## Cryptococcus neoformans CNAG_00139 GST N-terminal domain-containing protein

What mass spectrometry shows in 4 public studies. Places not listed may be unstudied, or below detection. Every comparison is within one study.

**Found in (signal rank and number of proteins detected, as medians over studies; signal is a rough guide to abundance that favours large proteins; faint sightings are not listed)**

• cultured cells: rank 410 of 2700 (3 studies, 170 to 420)

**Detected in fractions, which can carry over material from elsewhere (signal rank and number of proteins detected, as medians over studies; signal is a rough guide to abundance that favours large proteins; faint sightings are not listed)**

• cultured cells, cytoplasm: rank 18 of 820 (1 study)

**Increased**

• DMEM at 37°C and 5% CO2 vs YPD at 30°C, wild type, in Cryptococcus neoformans KN99 cells: 1.7x (n=4)